Oryza sativa OJ1612_A04.101 – isopentenyl-diphosphate Delta-isomerase

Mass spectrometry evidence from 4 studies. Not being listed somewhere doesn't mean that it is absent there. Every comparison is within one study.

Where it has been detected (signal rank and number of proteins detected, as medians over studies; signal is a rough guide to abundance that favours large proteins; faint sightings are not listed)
seedling — rank 450 of 4200 (1 study)
leaf — rank 750 of 7800 (3 studies, 660 to 1200)
seed — rank 840 of 6000 (1 study)

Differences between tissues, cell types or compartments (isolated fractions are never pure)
Oryza sativa | seed vs leaf | 1.8-fold higher (n=3)